**Mus musculus Transcriptional repressor p66-beta (Gatad2b) (entries 1 to 174 of 348)**

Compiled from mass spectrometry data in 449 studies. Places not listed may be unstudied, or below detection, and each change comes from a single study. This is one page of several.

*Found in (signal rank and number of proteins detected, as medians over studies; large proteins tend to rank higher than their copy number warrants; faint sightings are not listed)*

* primary neurons | #190 of 9200 (1 study)
* tendon | #320 of 3600 (1 study)
* E0771 cells | #420 of 6000 (1 study)
* embryo head | #830 of 7400 (1 study)
* posterior presomitic mesoderm | #960 of 7400 (1 study)
* induced regulatory T cells | #690 of 3800 (1 study)
* astrocytes | #940 of 6200 (1 study)
* muscle-tendon junction | #740 of 3400 (1 study)
* anterior presomitic mesoderm | #1100 of 7500 (1 study)
* somites | #1100 of 7500 (1 study)
* cortical neurons | #1000 of 5500 (7 studies, 760 to 1700)
* cortical neurons (Mus musculus with West Nile virus) | #960 of 4800 (1 study)
* Th2 cells | #1200 of 7200 (2 studies, 740 to 1600)
* blood progenitor cells | #1300 of 8300 (1 study)
* Th17 cells | #960 of 4600 (2 studies, 640 to 1300)
* kidney medullary cells | #930 of 4200 (1 study)
* spinal cord stem cell cultures | #1000 of 4900 (1 study)
* CGR8 cells | #1100 of 6000 (1 study)
* MEF cells | #1100 of 5100 (1 study)
* bone marrow pro/pre-B cells | #980 of 4200 (1 study)
* neural progenitor cells | #1000 of 4600 (2 studies, 390 to 1700)
* spermatocytes | #1300 of 7000 (1 study)
* hematopoietic stem cells | #1100 of 5100 (2 studies, 980 to 1200)
* MutuDC cells | #1300 of 6400 (1 study)
* lymph node T cells | #1300 of 7000 (1 study)
* activated CD4+ T cells | #1100 of 4600 (2 studies, 710 to 1500)
* activated B cells | #1400 of 7800 (2 studies, 1200 to 1600)
* T cells | #1300 of 6100 (3 studies, 1000 to 2300)
* BMA3.1A7 cells | #1200 of 5500 (1 study)
* spleen B cells | #1300 of 5900 (2 studies, 1200 to 1400)
* hepatoma cells | #1600 of 8600 (1 study)
* CD4+ T cells | #1400 of 6600 (8 studies, middle half 1300 to 1400)
* neocortex | #1200 of 5100 (1 study)
* mIMCD-3 cells | #1200 of 5100 (2 studies, 1100 to 1400)
* bone marrow inflammatory monocytes | #1500 of 6700 (1 study)
* B16-F10 cells | #1500 of 7400 (1 study)
* head | #1400 of 5800 (1 study)
* J774A.1 cells | #1400 of 5900 (1 study)
* mammary tumor cells | #940 of 2700 (1 study)
* CD8+ T cells | #1500 of 6500 (14 studies, middle half 1300 to 1600)
* B cells | #1400 of 6000 (3 studies, 1400 to 2200)
* MH22a cells | #1500 of 6300 (1 study)
* RAW264.7 cells | #1400 of 5300 (3 studies, 1200 to 1700)
* lung adenocarcinoma cells | #1400 of 5500 (1 study)
* bone marrow monocytes | #1200 of 4100 (1 study)
* KP-1 cells | #1200 of 3600 (1 study)
* Pfa1 cells | #1200 of 4100 (1 study)
* corpus callosum | #1300 of 4500 (1 study)
* pre-B cells | #1100 of 3000 (2 studies, 790 to 1400)
* dentate gyrus granule cell layer | #1200 of 3700 (1 study)
* cytotoxic T cells | #1600 of 6600 (5 studies, 1400 to 2200)
* forebrain excitatory neurons | #1400 of 4700 (1 study)
* mammary xenograft tumor (Homo sapiens with Mus musculus) | #1800 of 8100 (1 study)
* spermatogonia | #1600 of 5900 (2 studies, 1400 to 1800)
* KPK cells | #1300 of 3700 (1 study)
* preCFU-E bone marrow progenitors | #1400 of 4400 (1 study)
* thymus | #1900 of 7900 (2 studies, 1600 to 2100)
* preMegE bone marrow progenitors | #1400 of 4200 (1 study)
* colon epithelial cells | #1700 of 6800 (3 studies, 1600 to 2000)
* cardiac outflow tract | #1700 of 6200 (1 study)
* leukemia stem cells | #1600 of 6100 (2 studies, 1400 to 1900)
* pancreatic epithelial cells | #1600 of 5400 (1 study)
* lineage-negative bone marrow cells | #1400 of 4000 (1 study)
* fibroblasts | #1700 of 6400 (2 studies, 890 to 2500)
* embryonic stem cells | #1500 of 5000 (24 studies, middle half 1300 to 1900)
* LLC cells | #1600 of 5500 (1 study)
* embryonic cerebral cortex | #1700 of 6200 (2 studies)
* podocytes | #1900 of 7400 (1 study)
* spleen T cells | #1300 of 3300 (1 study)
* naive CD8+ T cells | #1500 of 4700 (2 studies, 840 to 2200)
* tail tendon | #1100 of 2300 (1 study)
* inhibitory forebrain neurons | #1400 of 3800 (1 study)
* AML cells | #1700 of 5600 (1 study)
* Ba/F3 cells | #1600 of 4900 (3 studies, 1500 to 1600)
* olfactory bulb | #1700 of 5200 (2 studies, 1500 to 1900)
* marginal zone B cells | #1600 of 4900 (1 study)
* frontal cortex | #1700 of 5400 (2 studies, 1200 to 2200)
* splenic marginal zone B cells | #1600 of 4900 (1 study)
* NCU10K cells | #1400 of 3600 (1 study)
* alveolar type 2 cells | #1400 of 3700 (1 study)
* naive CD4+ T cells | #1400 of 3500 (4 studies, 930 to 1800)
* gastruloids | #1700 of 5000 (1 study)
* Hoxb8 progenitor cells | #1600 of 4800 (1 study)
* microglia | #1900 of 6300 (7 studies, 1200 to 5200)
* pancreatic cancer cells | #2000 of 7100 (1 study)
* cortical GFP-negative cells | #1500 of 3900 (2 studies, 1300 to 1700)
* NIH-3T3 cells | #1700 of 4900 (7 studies, 830 to 2200)
* natural killer cells | #1700 of 4600 (1 study)
* Hoxb8-FL cells | #1200 of 2600 (1 study)
* GT1-7 cells | #1600 of 4200 (1 study)
* peritoneal exudate cells | #1700 of 4700 (1 study)
* immortalized bone marrow-derived macrophages | #1700 of 4800 (4 studies, 1400 to 2900)
* CT26 cells | #1200 of 2100 (1 study)
* Pfa1 embryonic fibroblasts | #1100 of 1900 (1 study)
* glomeruli | #2500 of 9700 (1 study)
* lung tumor | #1800 of 5000 (2 studies, 780 to 2800)
* pluripotent stem cells | #2100 of 7000 (1 study)
* embryonic fibroblasts | #2000 of 5900 (22 studies, middle half 1600 to 2500)
* embryo | #1900 of 5400 (2 studies)
* preosteoclasts | #1900 of 5600 (1 study)
* MPC3 cells | #1300 of 2500 (1 study)
* ovary | #2200 of 6900 (2 studies, 2100 to 2300)
* splenic CD4+ T cells | #1100 of 1700 (1 study)
* primary myoblasts | #1900 of 5000 (2 studies, 1200 to 2500)
* blastocyst | #1800 of 4400 (3 studies, 1500 to 2000)
* cecal submucosal edema | #1200 of 2100 (1 study)
* muscle stem cells | #2000 of 5900 (2 studies, 1700 to 2400)
* muscle satellite cells | #1400 of 2700 (1 study)
* immortalized macrophages | #1900 of 4900 (1 study)
* RAW264.7 cells (Mus musculus with Streptococcus suis) | #1400 of 2800 (1 study)
* T-cell blasts | #1700 of 4100 (1 study)
* spinal cord neural stem cells | #2000 of 5400 (1 study)
* MII oocytes | #2000 of 5200 (2 studies, 1800 to 2100)
* TtT/GF cells | #1200 of 2000 (1 study)
* liver sinusoidal endothelial cells | #2200 of 6500 (1 study)
* pancreatic cancer organoids | #2000 of 5100 (1 study)
* bone marrow-derived macrophages | #2200 of 6300 (6 studies, 1300 to 3300)
* CLU177 cells | #1800 of 4100 (1 study)
* BV-2 cells | #2200 of 6200 (3 studies, 970 to 3200)
* neural stem cells | #1800 of 4000 (3 studies, 1100 to 2000)
* femur | #2300 of 6200 (1 study)
* late 1-cell embryo | #2100 of 5200 (2 studies, 1800 to 2400)
* mast cells | #2300 of 6600 (1 study)
* mini-oocytes | #2300 of 6000 (1 study)
* pelvis | #2300 of 6100 (1 study)
* bone marrow | #2600 of 7600 (2 studies)
* Neuro-2a cells | #2500 of 6900 (3 studies, 1600 to 3900)
* renal proximal tubule cells | #1400 of 2000 (1 study)
* spleen | #2700 of 7800 (8 studies, middle half 2400 to 3100)
* hematopoietic progenitor cells | #2500 of 6600 (1 study)
* colon epithelium (Mus musculus with Citrobacter rodentium) | #2400 of 6300 (1 study)
* LM3 cells | #2300 of 5800 (1 study)
* glomerulus | #2500 of 6300 (3 studies, 1200 to 2600)
* retinal progenitor cells | #2200 of 4700 (1 study)
* back skin | #1900 of 3600 (1 study)
* IMG microglial cells | #2800 of 7700 (2 studies, 2500 to 3000)
* forearm bone | #2500 of 6400 (1 study)
* cortical cultures | #1600 of 2700 (2 studies, 570 to 2700)
* cerebellum | #2500 of 6000 (7 studies, 1100 to 3200)
* ML-1 cells | #2700 of 7000 (1 study)
* small cell lung cancer cells | #2400 of 5700 (1 study)
* intestinal epithelial cells | #2700 of 7300 (1 study)
* intestinal organoids | #2200 of 4600 (3 studies, 1700 to 2800)
* intestine | #2800 of 7600 (3 studies, 1800 to 3700)
* lung fibroblasts | #2800 of 7100 (1 study)
* activated splenocytes | #2300 of 5000 (1 study)
* liver endothelial cells | #2100 of 4100 (1 study)
* paw skin | #2700 of 6900 (2 studies, 2700 to 2800)
* Y1 cells | #1900 of 3400 (1 study)
* hippocampus | #2400 of 5200 (17 studies, middle half 2200 to 3100)
* C2C12 myotubes | #2500 of 5400 (2 studies, 2400 to 2600)
* brown adipose tissue | #2600 of 6000 (3 studies, 2600 to 5100)
* fetal liver HSPCs | #2100 of 3800 (1 study)
* peritoneal macrophages | #2900 of 6800 (1 study)
* AML12 cells | #2200 of 4100 (3 studies, 2100 to 3500)
* striatum | #2700 of 6100 (6 studies, 2200 to 4300)
* pancreatic islets | #2900 of 7200 (4 studies, 2800 to 3000)
* B16 cells | #2600 of 5600 (1 study)
* neural retina | #2800 of 6200 (2 studies, 2400 to 3100)
* proximal colon | #2700 of 5900 (1 study)
* bone marrow neutrophils | #2200 of 4000 (3 studies, 1900 to 2600)
* large intestine | #3000 of 7300 (1 study)
* retina | #2400 of 4600 (8 studies, middle half 2000 to 2800)
* cecum | #2300 of 4200 (1 study)
* forebrain | #3100 of 7600 (1 study)
* intestinal crypts | #2200 of 3800 (2 studies, 2000 to 2400)
* small intestine epithelium | #2400 of 4200 (2 studies, 1500 to 3200)
* bEnd.3 cells | #2700 of 5600 (1 study)
* thoracic aorta | #3200 of 7900 (1 study)
* ileum | #2900 of 6100 (1 study)
* skeletal muscle | #2600 of 5100 (4 studies, 1300 to 4500)
* brain | #2900 of 6300 (22 studies, middle half 2700 to 3400)
* C2C12 cells | #2900 of 6100 (2 studies, 2300 to 3400)
* forepaw | #2200 of 3500 (1 study)